Proteome of cultured primary anterior pituitary cells from Large White and Meishan pigs (rows 1–493 of 6420)

Anterior pituitary glands were taken from mature female pigs of two breeds in the mid-luteal phase: lean Large White and genetically obese Meishan. Cells from pooled glands were dispersed with enzymes and grown in culture, and some wells were exposed to omentin-1, an adipokine made mainly by visceral fat. This list combines untreated and omentin-1 treated cells from both breeds. The anterior pituitary is a mixed gland of hormone-secreting cells (somatotrophs, lactotrophs, gonadotrophs and others) plus supporting folliculostellate cells.

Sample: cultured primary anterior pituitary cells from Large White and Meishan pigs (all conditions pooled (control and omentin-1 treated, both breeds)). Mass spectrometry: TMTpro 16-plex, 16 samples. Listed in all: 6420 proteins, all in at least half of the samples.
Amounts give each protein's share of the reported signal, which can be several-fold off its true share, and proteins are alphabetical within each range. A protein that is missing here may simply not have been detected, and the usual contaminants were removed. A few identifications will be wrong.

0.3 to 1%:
Gene	Protein
ACTB	Actin, cytoplasmic 1
AHNAK	AHNAK nucleoprotein
ANXA2	Annexin A2
ANXA5	Annexin
ATP5F1A	ATP synthase F(1) complex subunit alpha, mitochondrial
ATP5F1B	ATP synthase subunit beta
FLNB	Filamin B
HSPA5	78 kDa glucose-regulated protein
HSPD1	60 kDa heat shock protein, mitochondrial
MYH9	Myosin-9
MYOF	Myoferlin
P62802	Histone H4
PLEC	Plectin
VDAC1	Non-selective voltage-gated ion channel VDAC1

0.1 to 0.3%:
Gene	Protein name
A0A287A4Q2	Uncharacterized protein
ACO2	Aconitate hydratase, mitochondrial
ACTN1	Alpha-actinin-1
ACTN4	Alpha-actinin-4
ALDH2	Aldehyde dehydrogenase, mitochondrial
ALDH3A2	Aldehyde dehydrogenase family 3 member A2
ANPEP	Aminopeptidase N
ANXA1	Annexin A1
ANXA11	Annexin
ANXA6	Annexin
ANXA8	Annexin
ATP1A1	Sodium/potassium-transporting ATPase subunit alpha-1
ATP2A2	Sarcoplasmic/endoplasmic reticulum calcium ATPase 2
ATP5PD	ATP synthase subunit d, mitochondrial
BANF1	Barrier-to-autointegration factor
CALR	Calreticulin
CALU	Calumenin
CANX	Calnexin
CKAP4	Cytoskeleton associated protein 4
CLTC	Clathrin heavy chain
CTNNA1	Catenin alpha 1
DSP	Desmoplakin
DYNC1H1	Dynein cytoplasmic 1 heavy chain 1
EEF1A1	Eukaryotic translation elongation factor 1 alpha 1
EEF2	Eukaryotic translation elongation factor 2
EIF4A1	ATP-dependent RNA helicase
ENO1	Alpha-enolase
EPPK1	Epiplakin
FASN	Fatty acid synthase
FH	Fumarate hydratase, mitochondrial
FLNA	Filamin A
FLNC	Filamin C
GANAB	Glucosidase II alpha subunit
GAPDH	Glyceraldehyde-3-phosphate dehydrogenase
GH1	Somatotropin
GLG1	Golgi apparatus protein 1
GLS	glutaminase
GLUD1	Glutamate dehydrogenase 1, mitochondrial
GPD2	Glycerol-3-phosphate dehydrogenase
H1-3	Histone H2B
H3-3A	Histone H3.3
HADHA	Trifunctional enzyme subunit alpha, mitochondrial
HK1	hexokinase
HSP90AB1	Heat shock protein HSP 90-beta
HSP90B1	Endoplasmin
HSPA8	Heat shock protein family A (Hsp70) member 8
HSPA9	Stress-70 protein, mitochondrial
HYOU1	Hypoxia up-regulated protein 1
IMMT	MICOS complex subunit MIC60
IQGAP1	IQ motif containing GTPase activating protein 1
ITGA2	Integrin subunit alpha 2
ITGA6	Integrin subunit alpha 6
ITGAV	Integrin subunit alpha V
ITGB1	Integrin beta-1
ITGB4	Integrin beta
ITPR3	Inositol 1,4,5-trisphosphate receptor
Jup	Junction plakoglobin
KRT18	Keratin 18
KRT19	Keratin, type I cytoskeletal 19
KRT7	Keratin, type II cytoskeletal 7
KRT8	Keratin, type II cytoskeletal 8
LAMA3	Laminin subunit alpha 3
LAMB1	Laminin subunit beta 1
LAMB3	Laminin subunit beta 3
LAMC2	Laminin subunit gamma 2
LAP3	Cytosol aminopeptidase
LETM1	Mitochondrial proton/calcium exchanger protein
LMNA	Lamin A/C
LONP1	Lon protease homolog, mitochondrial
LRPPRC	Leucine rich pentatricopeptide repeat containing
MACF1	Microtubule actin crosslinking factor 1
MAP1B	Microtubule associated protein 1B
MSN	Moesin
MYH14	Myosin heavy chain 14
NNT	proton-translocating NAD(P)(+) transhydrogenase
NUP210	Nucleoporin 210
OGDH	2-oxoglutarate dehydrogenase complex component E1
P4HB	Protein disulfide-isomerase
PDIA3	Protein disulfide-isomerase
PDIA4	Protein disulfide-isomerase
PGK1	Phosphoglycerate kinase 1
PKM	Pyruvate kinase
PLS3	Plastin-3
RPN1	Dolichyl-diphosphooligosaccharide--protein glycosyltransferase subunit 1
RPN2	Dolichyl-diphosphooligosaccharide--protein glycosyltransferase subunit 2
RRBP1	Ribosome binding protein 1
S100A10	Protein S100-A10
SDHA	Succinate dehydrogenase [ubiquinone] flavoprotein subunit, mitochondrial
SERPINE1	Plasminogen activator inhibitor 1
SLC25A24	Solute carrier family 25 member 24
SLC25A6	ADP/ATP translocase 3
SPTAN1	Spectrin alpha, non-erythrocytic 1
SPTBN1	Spectrin beta chain
TFRC	Transferrin receptor protein 1
THBS1	Thrombospondin 1
TLN1	Talin 1
TMEM43	Transmembrane protein 43
TNC	Tenascin C
TUBA1A	Tubulin alpha chain
TUBB	Tubulin beta chain
TUFM	Elongation factor Tu
UGGT1	UDP-glucose glycoprotein glucosyltransferase 1
UTRN	Utrophin
VCL	Vinculin
VDAC2	Non-selective voltage-gated ion channel VDAC2
VIM	Vimentin
YWHAE	14-3-3 protein epsilon

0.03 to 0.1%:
Gene	Name
A0A287AJS8	Ig-like domain-containing protein
AARS1	Alanine--tRNA ligase
ABCB7	Iron-sulfur clusters transporter ABCB7, mitochondrial
ABCC1	Multidrug resistance-associated protein 1
ABCC3	ABC-type glutathione-S-conjugate transporter
ACAA1	Acetyl-CoA acyltransferase 1
ACACA	Acetyl-CoA carboxylase 1
ACAD9	Acyl-CoA dehydrogenase family member 9
ACADSB	Short/branched chain specific acyl-CoA dehydrogenase, mitochondrial
ACADVL	Very long-chain specific acyl-CoA dehydrogenase, mitochondrial
ACLY	ATP-citrate synthase
ACO1	Cytoplasmic aconitate hydratase
ACOT9	Acyl-CoA thioesterase 9
ACOX1	Acyl-coenzyme A oxidase
ACSF2	Medium-chain acyl-CoA ligase ACSF2, mitochondrial
ACTA1	Actin, alpha skeletal muscle
ACTR3	Actin-related protein 3
AFG3L2	AFG3 like matrix AAA peptidase subunit 2
AGK	Acylglycerol kinase, mitochondrial
AGPS	Alkylglycerone-phosphate synthase
AHCY	Adenosylhomocysteinase
AIFM1	Apoptosis inducing factor mitochondria associated 1
AKAP12	A-kinase anchoring protein 12
ALDH18A1	Delta-1-pyrroline-5-carboxylate synthase
ALDH1A1	aldehyde dehydrogenase (NAD(+))
ALDH1L2	10-formyltetrahydrofolate dehydrogenase
ALDH6A1	methylmalonate-semialdehyde dehydrogenase (CoA acylating)
ALDH7A1	aldehyde dehydrogenase (NAD(+))
ALDOA	Fructose-bisphosphate aldolase
ANO6	Anoctamin
ANXA4	Annexin A4
ANXA7	Annexin
AP2A1	AP-2 complex subunit alpha
AP2A2	Adaptor related protein complex 2 subunit alpha 2
AP2B1	AP complex subunit beta
APMAP	Adipocyte plasma membrane-associated protein
ARF1	ADP-ribosylation factor 1
ARPC2	Arp2/3 complex 34 kDa subunit
ATAD3A	ATPase family AAA domain containing 3A
ATP1B1	Sodium/potassium-transporting ATPase subunit beta-1
ATP1B3	Sodium/potassium-transporting ATPase subunit beta
ATP2B4	Calcium-transporting ATPase
ATP5F1C	ATP synthase subunit gamma
ATP5PB	ATP synthase subunit b
ATP5PF	ATP synthase peripheral stalk subunit F6, mitochondrial
ATP5PO	ATP synthase peripheral stalk subunit OSCP, mitochondrial
ATP6V0A1	V-type proton ATPase subunit a
BASP1	Brain acid soluble protein 1
BCAP31	B-cell receptor-associated protein
BSG	Basigin
C1QBP	Complement component 1 Q subcomponent-binding protein, mitochondrial
CAD	CAD protein
CALD1	Caldesmon 1
CAND1	Cullin-associated NEDD8-dissociated protein 1
CAP1	Adenylyl cyclase-associated protein
CAPZB	F-actin-capping protein subunit beta
CAST	Calpastatin
CAT	Catalase
CCDC47	PAT complex subunit CCDC47
CCDC90B	Coiled-coil domain containing 90B
CCT2	T-complex protein 1 subunit beta
CCT3	T-complex protein 1 subunit gamma
CCT4	T-complex protein 1 subunit delta
CCT5	T-complex protein 1 subunit epsilon
CCT7	T-complex protein 1 subunit eta
CCT8	T-complex protein 1 subunit theta
CDH1	Cadherin-1
CDH2	Cadherin-2
CFL1	Cofilin-1
CHGB	Secretogranin-1
CISD1	Iron-binding zinc finger CDGSH type domain-containing protein
CKAP5	Cytoskeleton associated protein 5
CLIP1	CAP-Gly domain containing linker protein 1
CLPX	ATP-dependent Clp protease ATP-binding subunit clpX-like, mitochondrial
CLU	Clusterin
COL12A1	Collagen type XII alpha 1 chain
COL1A1	Collagen alpha-1(I) chain preproprotein
COL1A2	Collagen alpha-2(I) chain
COL6A2	Collagen type VI alpha 2 chain
COL6A3	Collagen type VI alpha 3 chain
COPA	Coatomer subunit alpha
COPB1	Coatomer subunit beta
COX4I1	Cytochrome c oxidase subunit 4 isoform 1, mitochondrial
CPD	Carboxypeptidase D
CPE	Carboxypeptidase E
CPT1A	carnitine O-palmitoyltransferase
CPT2	Carnitine O-palmitoyltransferase 2, mitochondrial
CRAT	Carnitine O-acetyltransferase
CS	Citrate synthase, mitochondrial
CTNNB1	Catenin beta-1
CTNND1	Catenin delta 1
CTSD	Cathepsin D
CXADR	CXADR Ig-like cell adhesion molecule
CYB5R3	NADH-cytochrome b5 reductase 3
CYC1	Cytochrome c1, heme protein, mitochondrial
CYFIP2	Cytoplasmic FMR1-interacting protein
CYP27A1	Cytochrome P450 family 27 subfamily A member 1
DBN1	Drebrin 1
DDB1	DNA damage-binding protein 1
DDOST	Dolichyl-diphosphooligosaccharide--protein glycosyltransferase 48 kDa subunit
DDX3X	RNA helicase
DECR1	2,4-dienoyl-CoA reductase 1
DHODH	Dihydroorotate dehydrogenase (quinone), mitochondrial
DHX15	RNA helicase
DHX9	RNA helicase
DIAPH1	Diaphanous related formin 1
DLAT	Acetyltransferase component of pyruvate dehydrogenase complex
DLD	Dihydrolipoyl dehydrogenase
DLST	Dihydrolipoyllysine-residue succinyltransferase component of 2-oxoglutarate dehydrogenase complex, mitochondrial
DNAJC3	DnaJ homolog subfamily C member 3
DOCK7	Dedicator of cytokinesis 7
DSG2	Desmoglein 2
DSG3	Desmoglein 3
DST	Dystonin
ECE1	Endothelin-converting enzyme 1
ECHS1	Enoyl-CoA hydratase, mitochondrial
ECI2	Enoyl-CoA delta isomerase 2
EGFR	Receptor protein-tyrosine kinase
EHD4	EH domain containing 4
EHHADH	Peroxisomal bifunctional enzyme
EIF3A	Eukaryotic translation initiation factor 3 subunit A
EIF3B	Eukaryotic translation initiation factor 3 subunit B
EIF4G1	Eukaryotic translation initiation factor 4 gamma 1
EMC1	ER membrane protein complex subunit 1
ENDOD1	Endonuclease domain containing 1
EPB41L2	Erythrocyte membrane protein band 4.1 like 2
EPHA2	receptor protein-tyrosine kinase
EPHX1	Epoxide hydrolase 1
EPHX2	Bifunctional epoxide hydrolase 2
EPRS1	Bifunctional glutamate/proline--tRNA ligase
ERAP1	Aminopeptidase
ERBIN	Erbb2 interacting protein
ERLIN2	Erlin
ERP29	Endoplasmic reticulum resident protein 29
ESYT1	Extended synaptotagmin 1
ETFDH	Electron transfer flavoprotein-ubiquinone oxidoreductase, mitochondrial
EZR	Ezrin
FAM3C	Protein FAM3C
FKBP10	peptidylprolyl isomerase
FKBP4	peptidylprolyl isomerase
FLOT2	Flotillin
FN1	Fibronectin
GALNT2	Polypeptide N-acetylgalactosaminyltransferase
GALNT3	Polypeptide N-acetylgalactosaminyltransferase
GARS1	Glycine--tRNA ligase
GCN1	GCN1 activator of EIF2AK4
GDI2	Rab GDP dissociation inhibitor
GFM1	Elongation factor G, mitochondrial
GNAI2	Guanine nucleotide-binding protein G(i) subunit alpha-2
GNB1	Guanine nucleotide-binding protein G(I)/G(S)/G(T) subunit beta-1
GOLGB1	Golgin B1
GOLM1	Golgi membrane protein 1
GOT2	Aspartate aminotransferase, mitochondrial
GPI	Glucose-6-phosphate isomerase
HADH	Hydroxyacyl-coenzyme A dehydrogenase, mitochondrial
HADHB	Trifunctional enzyme subunit beta, mitochondrial
HDLBP	Vigilin
HK2	Hexokinase-2
HNRNPA2B1	Heterogeneous nuclear ribonucleoproteins A2/B1
HNRNPM	Heteroous nuclear ribonucleoprotein M
HNRNPU	Heterogeneous nuclear ribonucleoprotein U
HSD11B1	11-beta-hydroxysteroid dehydrogenase 1
HSD17B10	Hydroxysteroid 17-beta dehydrogenase 10
HSD17B4	Hydroxysteroid 17-beta dehydrogenase 4
HSP90AA1	Heat shock protein HSP 90-alpha
HSPA1B/HSPA1A	Heat shock 70 kDa protein 1B
HSPA4	Heat shock 70 kDa protein 4
HSPB1	Heat shock protein beta-1
HSPE1	10 kDa heat shock protein, mitochondrial
HSPG2	Heparan sulfate proteoglycan 2
IARS2	isoleucine--tRNA ligase
IDE	Insulin degrading enzyme
IDH2	Isocitrate dehydrogenase [NADP], mitochondrial
IDH3B	Isocitrate dehydrogenase
IGF2R	Insulin like growth factor 2 receptor
ILF3	Interleukin enhancer binding factor 3
IPO5	Importin 5
IQGAP2	IQ motif containing GTPase activating protein 2
ITGA3	Integrin subunit alpha 3
ITGA5	Integrin alpha-5
ITGB6	Integrin beta-6
ITPR2	Inositol 1,4,5-trisphosphate receptor
KARS1	Lysine--tRNA ligase
KIAA1217	KIAA1217
KIF5B	Kinesin-like protein
KPNB1	Importin subunit beta-1
KTN1	Kinectin 1
LAMA2	Laminin subunit alpha 2
LAMA5	Laminin subunit alpha 5
LAMB2	Laminin subunit beta-2
LAMC1	Laminin subunit gamma 1
LARS1	leucine--tRNA ligase
LDHA	L-lactate dehydrogenase A chain
LDHB	L-lactate dehydrogenase B chain
LDLR	Low-density lipoprotein receptor
LMAN1	Lectin, mannose binding 1
LMAN2	Lectin, mannose binding 2
LMNB1	Lamin B1
LMO7	LIM domain 7
LNPEP	Leucyl and cystinyl aminopeptidase
LOC100154081	Nipsnap homolog 3A
LOC100626015	Nodal modulator 1
LONP2	Lon protease homolog 2, peroxisomal
LRPAP1	Alpha-2-macroglobulin receptor-associated protein
LRRC59	Leucine rich repeat containing 59
LSS	Terpene cyclase/mutase family member
MAN2A1	Alpha-mannosidase
MAOA	Amine oxidase [flavin-containing] A
MAOB	Amine oxidase
MAP4	Microtubule-associated protein
MCU	Calcium uniporter protein
MDH1	Malate dehydrogenase, cytoplasmic
MDH2	Malate dehydrogenase, mitochondrial
ME2	Malic enzyme
MET	Hepatocyte growth factor receptor
MFGE8	Lactadherin
MIA3	MIA SH3 domain ER export factor 3
MLEC	Malectin
MMUT	Methylmalonyl-CoA mutase, mitochondrial
MOGS	Mannosyl-oligosaccharide glucosidase
MTHFD1	C-1-tetrahydrofolate synthase, cytoplasmic
MTHFD1L	formate--tetrahydrofolate ligase
MVP	Major vault protein
MYBBP1A	MYB binding protein 1a
MYL12A	Myosin light chain 12A
MYL6	Myosin light polypeptide 6
MYO1B	Myosin IB
MYO1C	Myosin IC
MYO1D	Unconventional myosin-Id
MYO5B	Myosin VB
MYO6	Unconventional myosin-VI
NASP	Nuclear autoantigenic sperm protein
NCKAP1	Nck-associated protein 1
NCL	Nucleolin
NDUFA9	NADH dehydrogenase [ubiquinone] 1 alpha subcomplex subunit 9, mitochondrial
NDUFS1	NADH-ubiquinone oxidoreductase 75 kDa subunit, mitochondrial
NDUFS2	NADH dehydrogenase [ubiquinone] iron-sulfur protein 2, mitochondrial
NDUFV3	NADH:ubiquinone oxidoreductase subunit V3
NIBAN2	Niban apoptosis regulator 2
NME2	Nucleoside diphosphate kinase B
NPEPPS	Aminopeptidase
NPM1	Nucleophosmin
NT5E	5-nucleotidase
NUCB1	Nucleobindin-1
NUCB2	EF-hand domain-containing protein
NUDC	Nuclear migration protein nudC
NUMA1	Nuclear mitotic apparatus protein 1
OAT	Ornithine aminotransferase
OPA1	Dynamin-like 120 kDa protein, mitochondrial
OXCT1	Succinyl-CoA:3-ketoacid coenzyme A transferase 1, mitochondrial
P4HA1	Prolyl 4-hydroxylase subunit alpha-1
PA2G4	Peptidase M24 domain-containing protein
PABPC1	Polyadenylate-binding protein
PC	Pyruvate carboxylase
PCCA	Propionyl-CoA carboxylase alpha chain, mitochondrial
PCCB	Propionyl-CoA carboxylase beta chain, mitochondrial
PCK2	phosphoenolpyruvate carboxykinase (GTP)
PCYOX1	Prenylcysteine oxidase 1
PDCD6IP	Programmed cell death 6 interacting protein
PDHA1	Pyruvate dehydrogenase E1 component subunit alpha, somatic form, mitochondrial
PDHB	Pyruvate dehydrogenase E1 component subunit beta
PDIA6	Protein disulfide-isomerase A6
PFN1	Profilin
PGAM1	Phosphoglycerate mutase
PGD	6-phosphogluconate dehydrogenase, decarboxylating
PGRMC1	Membrane-associated progesterone receptor component 1
PHB1	Prohibitin
PHB2	Prohibitin
PITRM1	Pitrilysin metalloproteinase 1
PLOD1	Procollagen-lysine,2-oxoglutarate 5-dioxygenase 1
PLOD3	procollagen-lysine 5-dioxygenase
PLXNB2	Plexin B2
PMPCA	Alpha-MPP
PNPT1	polyribonucleotide nucleotidyltransferase
POR	NADPH--cytochrome P450 reductase
PPIA	Peptidyl-prolyl cis-trans isomerase A
PPL	Periplakin
PPOX	Protoporphyrinogen oxidase
PPP2R1A	Serine/threonine-protein phosphatase 2A 65 kDa regulatory subunit A alpha isoform
PRDX1	Peroxiredoxin-1
PRKCSH	Glucosidase 2 subunit beta
PRL	Prolactin
PRPF8	Pre-mRNA processing factor 8
PSAP	Prosaposin
PSMC1	26S protease regulatory subunit 4
PSMD2	26S proteasome non-ATPase regulatory subunit 2
PTCD3	Small ribosomal subunit protein mS39
PTK7	Protein tyrosine kinase 7 (inactive)
PTPRB	protein-tyrosine-phosphatase
PYCR1	Pyrroline-5-carboxylate reductase
PYGL	Alpha-1,4 glucan phosphorylase
QSOX2	Sulfhydryl oxidase
RAB1B	Ras-related protein Rab-1B
RAB2A	Ras-related protein Rab-2A
RAB5C	RAB5C, member RAS onco family
RACK1	Small ribosomal subunit protein RACK1
RANBP2	RAN binding protein 2
RAP1B	small monomeric GTPase
RCN1	Reticulocalbin-1
RDX	Radixin
RPL3	Large ribosomal subunit protein uL3
RPS2	Small ribosomal subunit protein uS5
RPS3	Small ribosomal subunit protein uS3
RTN4	Reticulon
RUVBL2	RuvB-like helicase
S100A2	S100 calcium binding protein A2
SAMM50	SAMM50 sorting and assembly machinery component
SCG2	Secretogranin-2
SDF4	45 kDa calcium-binding protein
SDHB	Succinate dehydrogenase [ubiquinone] iron-sulfur subunit, mitochondrial
SEC63	SEC63 homolog, protein translocation regulator
SERBP1	Plasminogen activator inhibitor 1 RNA-binding protein isoform 1
SERPINH1	Serpin H1
SF3B1	Splicing factor 3b subunit 1
SFPQ	Splicing factor proline and glutamine rich
SHMT2	Serine hydroxymethyltransferase
SLC12A2	Solute carrier family 12 member 2
SLC25A11	Mitochondrial 2-oxoglutarate/malate carrier protein
SLC25A13	Solute carrier family 25 member 13
SLC25A3	Solute carrier family 25 member 3
SLC25A5	ADP/ATP translocase
SLC3A2	Solute carrier family 3 member 2
SNAP23	Synaptosomal-associated protein
SND1	Staphylococcal nuclease domain-containing protein
SNRNP200	U5 small nuclear ribonucleoprotein 200 kDa helicase
SORL1	Sortilin-related receptor
SPCS2	Signal peptidase complex subunit 2
SPTLC2	Serine palmitoyltransferase long chain base subunit 2
SSB	Lupus La protein
SSBP1	Single-stranded DNA-binding protein
STIP1	Stress-induced-phosphoprotein 1
STOM	Stomatin
STOML2	Stomatin like 2
STT3B	dolichyl-diphosphooligosaccharide--protein glycotransferase
SUCLA2	Succinate--CoA ligase [ADP-forming] subunit beta, mitochondrial
SUCLG2	Succinate--CoA ligase [GDP-forming] subunit beta, mitochondrial
SUPT16H	FACT complex subunit
SYNCRIP	Synaptotagmin binding cytoplasmic RNA interacting protein
SYNE2	Spectrin repeat containing nuclear envelope protein 2
TACSTD1	Epithelial cell adhesion molecule
TAGLN	Transgelin
TAGLN2	Transgelin
TIMM44	Mitochondrial import inner membrane translocase subunit TIM44
TJP1	Tight junction protein 1
TJP2	Tight junction protein 2
TKT	Transketolase
TM9SF2	Transmembrane 9 superfamily member
TM9SF3	Transmembrane 9 superfamily member
TMED10	Transmembrane emp24 domain-containing protein 10
TMED2	GOLD domain-containing protein
TMED9	Transmembrane emp24 domain-containing protein 9
TMTC3	dolichyl-phosphate-mannose--protein mannosyltransferase
TMX3	Protein disulfide-isomerase TMX3 isoform 1
TOMM40	Mitochondrial import receptor subunit TOM40 homolog
TOR1AIP1	Torsin-1A-interacting protein 1
TPI1	Triosephosphate isomerase
TPM1	Tropomyosin 1
TPR	Nucleoprotein TPR
TRAP1	TNF receptor associated protein 1
UBA1	E1 ubiquitin-activating enzyme
UBC/UBA52	Polyubiquitin-C
UBR4	Ubiquitin protein ligase E3 component n-recognin 4
UGP2	UTP--glucose-1-phosphate uridylyltransferase
UQCRB	Cytochrome b-c1 complex subunit 7
UQCRC1	Ubiquinol-cytochrome c reductase core protein 1
UQCRC2	Cytochrome b-c1 complex subunit 2, mitochondrial
VCP	Transitional endoplasmic reticulum ATPase
VDAC3	Voltage-dependent anion-selective channel protein 3
VWA8	von Willebrand factor A domain containing 8
WDR1	WD repeat domain 1
YWHAG	14-3-3 protein gamma
YWHAZ	14-3-3 protein zeta/delta

Growth hormone (somatotropin), made by somatotrophs, the largest hormone-producing population, appears near the top but below simple-epithelial keratins 8 and 7. These keratins, together with keratin 19, desmoplakin and laminin gamma-2, point to epithelial-type, non-endocrine cells making up a substantial part of these primary cultures, so the material is less purely endocrine than its name suggests. The top also holds cytoskeletal and adhesion proteins (non-muscle myosin, filamins, plectin, talin, vinculin), ER chaperones (BiP, endoplasmin, calreticulin, calnexin) and mitochondrial ATP synthase subunits. Because the cells came from pooled glands, the replicate samples are separate cultures, not separate animals.